U-box domain-containing protein (TCDM_06989), Trypanosoma cruzi

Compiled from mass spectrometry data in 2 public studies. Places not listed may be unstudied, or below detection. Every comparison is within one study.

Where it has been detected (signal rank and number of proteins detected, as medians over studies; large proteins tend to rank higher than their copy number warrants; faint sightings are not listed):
* cultured cells  #1100 of 3400 (2 studies, 610 to 1700)
* cultured cells (Trypanosoma cruzi with Rattus norvegicus)  #1500 of 3100 (1 study)

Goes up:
* Trypanosoma cruzi Sylvio X10 metacyclic trypomastigotes purified from culture vs Trypanosoma cruzi Sylvio X10 epimastigotes from axenic culture | metacyclic trypomastigotes vs epimastigotes | 1.7-fold (n=4)
* Trypanosoma cruzi Sylvio X10 cell culture-derived trypomastigotes from infected H9-C2 cardiomyocyte cultures vs Trypanosoma cruzi Sylvio X10 epimastigotes from axenic culture | cell-derived trypomastigotes vs epimastigotes | 1.8-fold (n=4)